**Prefoldin subunit 4 (PFDN4), Gallus gallus**

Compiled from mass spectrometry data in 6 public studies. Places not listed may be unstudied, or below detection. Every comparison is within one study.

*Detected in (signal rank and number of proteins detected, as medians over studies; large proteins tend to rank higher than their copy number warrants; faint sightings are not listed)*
- midbrain [no. 1500 of 5800 (1 study)]
- breast muscle [no. 790 of 1300 (1 study)]
- DT40 cells [no. 1900 of 6100 (1 study)]
- brain [no. 2000 of 6300 (1 study)]
- embryonic fibroblasts [no. 1200 of 2300 (1 study)]
- liver [no. 2300 of 5300 (1 study)]